# Proteome of human testicular single-cell suspensions from men with normal or impaired spermatogenesis [1-220 of 5738]

Testicular biopsies from men with normal spermatogenesis and from men with impaired spermatogenesis (cryptozoospermia) were enzymatically digested into single-cell suspensions and analysed by isobaric-tag proteomics. The suspensions contain germ cells at all stages, including spermatogonial stem cells, together with somatic cells such as Sertoli, Leydig and peritubular myoid cells. This page combines both groups to describe what the dissociated testicular cells contain overall.

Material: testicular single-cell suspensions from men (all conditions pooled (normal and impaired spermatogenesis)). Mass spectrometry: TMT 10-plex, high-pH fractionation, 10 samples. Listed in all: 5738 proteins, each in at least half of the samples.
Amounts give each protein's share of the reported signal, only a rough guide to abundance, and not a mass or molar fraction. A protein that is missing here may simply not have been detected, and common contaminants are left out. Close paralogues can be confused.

Gene	Description	Amount (%)
AHNAK	Neuroblast differentiation-associated protein AHNAK	0.6
MYH11	Myosin-11	0.48
DYNC1H1	Cytoplasmic dynein 1 heavy chain 1	0.43
PLEC	Plectin	0.4
SPTAN1	Spectrin alpha chain, non-erythrocytic 1	0.4
HSP90AA1	Heat shock protein HSP 90-alpha	0.4
FLNA	Filamin-A	0.39
VIM	Vimentin	0.34
SPTBN1	Spectrin beta chain, non-erythrocytic 1	0.32
PRKDC	DNA-dependent protein kinase catalytic subunit	0.3
HSPA2	Heat shock-related 70 kDa protein 2	0.3
TLN1	Talin-1	0.28
VCL	Vinculin	0.27
HSPA5	Endoplasmic reticulum chaperone BiP	0.25
ACTC1/ACTA2/ACTG2/…	Actin, alpha cardiac muscle 1	0.25
HSP90B1	Endoplasmin	0.23
MYH9	Myosin-9	0.22
RANBP2	E3 SUMO-protein ligase RanBP2	0.21
RRBP1	Ribosome-binding protein 1	0.21
LMNA	Prelamin-A/C	0.2
HSPA8	Heat shock cognate 71 kDa protein	0.19
TPR	Nucleoprotein TPR	0.18
SMC3	Structural maintenance of chromosomes protein 3	0.18
MAP4	Microtubule-associated protein 4	0.18
KTN1	Kinectin	0.18
HSPA4	Heat shock 70 kDa protein 4	0.17
H2BC1	Histone H2B type 1-A	0.17
FLNB	Filamin-B	0.17
CCT8	T-complex protein 1 subunit theta	0.17
STIP1	Stress-induced-phosphoprotein 1	0.17
CANX	Calnexin	0.17
EEF1A1P5/EEF1A1	Putative elongation factor 1-alpha-like 3	0.16
TOP2A	DNA topoisomerase 2-alpha	0.16
PDIA4	Protein disulfide-isomerase A4	0.16
TUBB4B	Tubulin beta-4B chain	0.16
PDIA3	Protein disulfide-isomerase A3	0.16
YWHAE	14-3-3 protein epsilon	0.16
HSPA4L	Heat shock 70 kDa protein 4L	0.16
ENO1	Alpha-enolase	0.15
VPS13A	Intermembrane lipid transfer protein VPS13A	0.15
TUBA3D/TUBA3C	Tubulin alpha-3D chain	0.15
AKAP12	A-kinase anchor protein 12	0.15
HADHA	Trifunctional enzyme subunit alpha, mitochondrial	0.15
GCN1	Stalled ribosome sensor GCN1	0.15
XRCC6	X-ray repair cross-complementing protein 6	0.15
ACTN4	Alpha-actinin-4	0.15
EEF2	Elongation factor 2	0.14
SYNE2	Nesprin-2	0.14
KIAA1210	Acrosomal protein KIAA1210	0.14
IQGAP1	Ras GTPase-activating-like protein IQGAP1	0.14
CALR	Calreticulin	0.14
LRPPRC	Leucine-rich PPR motif-containing protein, mitochondrial	0.14
CLTC	Clathrin heavy chain 1	0.14
GAPDH	Glyceraldehyde-3-phosphate dehydrogenase	0.14
NUMA1	Nuclear mitotic apparatus protein 1	0.14
SNRNP200	U5 small nuclear ribonucleoprotein 200 kDa helicase	0.14
NCL	Nucleolin	0.13
HSPA1B/HSPA1A	Heat shock 70 kDa protein 1B	0.13
MAP1B	Microtubule-associated protein 1B	0.13
HSPA9	Stress-70 protein, mitochondrial	0.13
CAND1	Cullin-associated NEDD8-dissociated protein 1	0.13
HNRNPM	Heterogeneous nuclear ribonucleoprotein M	0.13
NASP	Nuclear autoantigenic sperm protein	0.13
PRPF8	Pre-mRNA-processing-splicing factor 8	0.13
HYOU1	Hypoxia up-regulated protein 1	0.13
PRDX1	Peroxiredoxin-1	0.13
VCP	Transitional endoplasmic reticulum ATPase	0.13
NUP214	Nuclear pore complex protein Nup214	0.13
PDCD6IP	Programmed cell death 6-interacting protein	0.13
CRYBG3	Very large A-kinase anchor protein	0.13
ILF3	Interleukin enhancer-binding factor 3	0.12
EPRS1	Bifunctional glutamate/proline--tRNA ligase	0.12
PARP1	Poly [ADP-ribose] polymerase 1	0.12
KIF5B	Kinesin-1 heavy chain	0.12
ANXA6	Annexin A6	0.12
H1-4	Histone H1.4	0.12
CCT2	T-complex protein 1 subunit beta	0.12
P4HB	Protein disulfide-isomerase	0.12
KPNB1	Importin subunit beta-1	0.12
H4C1	Histone H4	0.12
EEA1	Early endosome antigen 1	0.12
ATP2A2	Sarcoplasmic/endoplasmic reticulum calcium ATPase 2	0.12
DYNC2H1	Cytoplasmic dynein 2 heavy chain 1	0.12
UBA1	Ubiquitin-like modifier-activating enzyme 1	0.12
CCT5	T-complex protein 1 subunit epsilon	0.12
CKAP5	Cytoskeleton-associated protein 5	0.12
STK31	Serine/threonine-protein kinase 31	0.12
HSP90AB1/HSP90AB3P	Heat shock protein HSP 90-beta	0.11
ACO2	Aconitate hydratase, mitochondrial	0.11
TCOF1	Treacle protein	0.11
PGK1	Phosphoglycerate kinase 1	0.11
HNRNPA2B1	Heterogeneous nuclear ribonucleoproteins A2/B1	0.11
AP2B1	AP-2 complex subunit beta	0.11
IMMT	MICOS complex subunit MIC60	0.11
NUP93	Nuclear pore complex protein Nup93	0.11
USO1	General vesicular transport factor p115	0.11
ANXA2/ANXA2P2	Annexin A2	0.11
MDN1	Midasin	0.11
IPO5	Importin-5	0.11
ANXA5	Annexin A5	0.11
ATP5F1B	ATP synthase F(1) complex subunit beta, mitochondrial	0.11
NUDC	Nuclear migration protein nudC	0.11
UBB/UBC/UBA52/…	Polyubiquitin-B	0.11
CSE1L	Exportin-2	0.1
HUWE1	E3 ubiquitin-protein ligase HUWE1	0.1
HSPD1	60 kDa heat shock protein, mitochondrial	0.1
TNS1	Tensin-1	0.1
PCM1	Pericentriolar material 1 protein	0.1
CCT3	T-complex protein 1 subunit gamma	0.1
SUGP2	SURP and G-patch domain-containing protein 2	0.1
ALDOA	Fructose-bisphosphate aldolase A	0.1
TLN2	Talin-2	0.099
PKM	Pyruvate kinase PKM	0.098
TKTL1	Transketolase-like protein 1	0.097
ALDH1A1	Aldehyde dehydrogenase 1A1	0.097
PSIP1	PC4 and SFRS1-interacting protein	0.095
UBR4	E3 ubiquitin-protein ligase UBR4	0.095
MIA3	Transport and Golgi organization protein 1 homolog	0.095
CCT7	T-complex protein 1 subunit eta	0.094
DDX17	Probable ATP-dependent RNA helicase DDX17	0.094
AKAP4	A-kinase anchor protein 4	0.094
LMNB2	Lamin-B2	0.094
GSN	Gelsolin	0.094
DDX1	ATP-dependent RNA helicase DDX1	0.093
DHX9	ATP-dependent RNA helicase A	0.092
PPIA	Peptidyl-prolyl cis-trans isomerase A	0.092
HNRNPU	Heterogeneous nuclear ribonucleoprotein U	0.091
XPO1	Exportin-1	0.091
COPA	Coatomer subunit alpha	0.09
DDB1	DNA damage-binding protein 1	0.09
GOLGB1	Golgin subfamily B member 1	0.09
EPB41L2	Band 4.1-like protein 2	0.09
ATP5F1A	ATP synthase F(1) complex subunit alpha, mitochondrial	0.089
YARS1	Tyrosine--tRNA ligase, cytoplasmic	0.089
CCAR2	Cell cycle and apoptosis regulator protein 2	0.089
CALD1	Caldesmon	0.089
NSF	Vesicle-fusing ATPase	0.088
KHSRP	Far upstream element-binding protein 2	0.088
SFPQ	Splicing factor, proline- and glutamine-rich	0.088
GANAB	Neutral alpha-glucosidase AB	0.087
MACF1	Microtubule-actin cross-linking factor 1, isoforms 1/2/3/4/5	0.087
SOD1	Superoxide dismutase [Cu-Zn]	0.085
XRCC5	X-ray repair cross-complementing protein 5	0.085
DMD	Dystrophin	0.085
SPAG9	C-Jun-amino-terminal kinase-interacting protein 4	0.085
ATP1A1	Sodium/potassium-transporting ATPase subunit alpha-1	0.084
CLGN	Calmegin	0.084
PSMD2	26S proteasome non-ATPase regulatory subunit 2	0.084
IDH1	Isocitrate dehydrogenase [NADP] cytoplasmic	0.083
CCT4	T-complex protein 1 subunit delta	0.083
SF3B1	Splicing factor 3B subunit 1	0.083
SF3A1	Splicing factor 3A subunit 1	0.083
CKAP4	Cytoskeleton-associated protein 4	0.083
GARS1	Glycine--tRNA ligase	0.083
ACIN1	Apoptotic chromatin condensation inducer in the nucleus	0.082
GDI2	Rab GDP dissociation inhibitor beta	0.082
SMC1B	Structural maintenance of chromosomes protein 1B	0.081
HNRNPK	Heterogeneous nuclear ribonucleoprotein K	0.081
NPEPPS	Puromycin-sensitive aminopeptidase	0.081
SMCHD1	Structural maintenance of chromosomes flexible hinge domain-containing protein 1	0.081
MYH10	Myosin-10	0.081
PABPC1	Polyadenylate-binding protein 1	0.08
H2AC14/H2AC12/H2AC18/…	Histone H2A type 1-J	0.08
USP5	Ubiquitin carboxyl-terminal hydrolase 5	0.08
PGD	6-phosphogluconate dehydrogenase, decarboxylating	0.08
DPYSL2	Dihydropyrimidinase-related protein 2	0.08
GPI	Glucose-6-phosphate isomerase	0.078
TPP2	Tripeptidyl-peptidase 2	0.077
HBB	Hemoglobin subunit beta	0.077
GOLGA4	Golgin subfamily A member 4	0.076
TAGLN	Transgelin	0.076
GSTM3	Glutathione S-transferase Mu 3	0.076
UTRN	Utrophin	0.075
RUVBL2	RuvB-like 2	0.075
TUFM	Elongation factor Tu, mitochondrial	0.075
SUPT16H	FACT complex subunit SPT16	0.075
DCTN1	Dynactin subunit 1	0.075
ACTN1	Alpha-actinin-1	0.075
ST13/ST13P5	Hsc70-interacting protein	0.074
SLK	STE20-like serine/threonine-protein kinase	0.074
TCP1	T-complex protein 1 subunit alpha	0.074
CUL3	Cullin-3	0.074
TKT	Transketolase	0.073
RTCB	RNA-splicing ligase RtcB homolog	0.073
EIF3A	Eukaryotic translation initiation factor 3 subunit A	0.073
FH	Fumarate hydratase, mitochondrial	0.073
EIF4G1	Eukaryotic translation initiation factor 4 gamma 1	0.073
ACTG1/ACTB	Actin, cytoplasmic 2	0.072
EIF4G2	Eukaryotic translation initiation factor 4 gamma 2	0.072
TPI1	Triosephosphate isomerase	0.072
PITRM1	Presequence protease, mitochondrial	0.072
MATR3	Matrin-3	0.071
SAFB	Scaffold attachment factor B1	0.071
LDHC	L-lactate dehydrogenase C chain	0.071
FLNC	Filamin-C	0.071
TRIP12	E3 ubiquitin-protein ligase TRIP12	0.07
RAD50	DNA repair protein RAD50	0.07
MSN	Moesin	0.07
PSMD1	26S proteasome non-ATPase regulatory subunit 1	0.069
RPN1	Dolichyl-diphosphooligosaccharide--protein glycosyltransferase subunit 1	0.069
ECPAS	Proteasome adapter and scaffold protein ECM29	0.069
PDS5B	Sister chromatid cohesion protein PDS5 homolog B	0.069
UBA6	Ubiquitin-like modifier-activating enzyme 6	0.069
CAV1	Caveolin-1	0.069
KARS1	Lysine--tRNA ligase	0.068
CAVIN1	Caveolae-associated protein 1	0.068
CAP1	Adenylyl cyclase-associated protein 1	0.068
TALDO1	Transaldolase	0.068
HSPH1	Heat shock protein 105 kDa	0.068
BCAP31	B-cell receptor-associated protein 31	0.068
GSTA2	Glutathione S-transferase A2	0.068
MYLK	Myosin light chain kinase, smooth muscle	0.067
ACLY	ATP-citrate synthase	0.067
HNRNPL	Heterogeneous nuclear ribonucleoprotein L	0.067
ZNF638	Zinc finger protein 638	0.067
RTN4	Reticulon-4	0.067
PLIN3	Perilipin-3	0.067
FKBP4	Peptidyl-prolyl cis-trans isomerase FKBP4	0.067
CAST	Calpastatin	0.067
DDX4	Probable ATP-dependent RNA helicase DDX4	0.067

Large cytoskeletal and scaffolding proteins such as AHNAK, plectin, spectrins and filamins sit at the top, along with chaperones (HSP90, BiP, endoplasmin) and the testis-enriched heat-shock proteins HSPA2 and HSPA4L. Smooth-muscle myosin MYH11 and alpha-actin isoforms probably come from peritubular myoid cells surrounding the seminiferous tubules. Because intensities here are summed over peptides, very long proteins tend to rank higher than their molar abundance would warrant. Values are each protein's share of the total measured intensity, not absolute amounts, and the 10 channels come from only nine men.